Title: Arabidopsis thaliana HP30-1, Chloroplastic import inner membrane translocase subunit HP30-1

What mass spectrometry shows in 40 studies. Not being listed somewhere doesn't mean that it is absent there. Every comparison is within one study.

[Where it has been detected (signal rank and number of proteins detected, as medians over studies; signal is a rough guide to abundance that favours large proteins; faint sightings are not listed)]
  rosette: no. 900 of 4600 (2 studies, 900 to 910)
  shoot: no. 1300 of 4400 (5 studies, 340 to 1600)
  embryo: no. 960 of 1900 (1 study)
  leaf: no. 1300 of 2900 (6 studies, 960 to 2500)
  seed: no. 2100 of 7800 (1 study)
  seedling: no. 1500 of 3800 (15 studies, middle half 1300 to 1900)
  whole plant: no. 1800 of 4600 (5 studies, 670 to 2900)
  cell suspension culture: no. 2000 of 4800 (1 study)
  root: no. 2600 of 7100 (4 studies, 2000 to 3200)
  seedling (Arabidopsis thaliana with Actinacidiphila bryophytorum): no. 1600 of 2400 (1 study)
  seedling (Arabidopsis thaliana with Actinacidiphila cocklensis): no. 1600 of 2400 (1 study)

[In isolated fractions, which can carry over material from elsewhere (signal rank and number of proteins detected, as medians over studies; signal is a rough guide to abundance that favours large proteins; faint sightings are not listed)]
  leaf, thylakoid membranes: no. 380 of 2000 (1 study)
  chloroplasts: no. 620 of 3700 (1 study)
  seed, polysomes: no. 940 of 6400 (1 study)
  shoot, thylakoids: no. 700 of 2600 (1 study)

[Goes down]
  carbon starvation vs control with carbon, in Arabidopsis thaliana Col-0 plants: 5.9-fold (n=4)
  nitrogen starvation vs control with nitrogen, in Arabidopsis thaliana Col-0 plants: 2.5-fold (n=4)
  carbon starvation vs control with carbon, in atg5 knockout, in Arabidopsis thaliana plants: 3.4-fold (n=4)
  nitrogen starvation vs control with nitrogen, in atg5 knockout, in Arabidopsis thaliana plants: 1.5-fold (n=4); this study has 2 more such comparisons

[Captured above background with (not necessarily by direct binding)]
  GAPCP1-GFP pull-down vs GFP alone, in anti-GFP pull-downs of granule-enriched lysate from Arabidopsis thaliana seedlings grown in liquid culture at room temperature: quantified only in GAPCP1-GFP (n=4)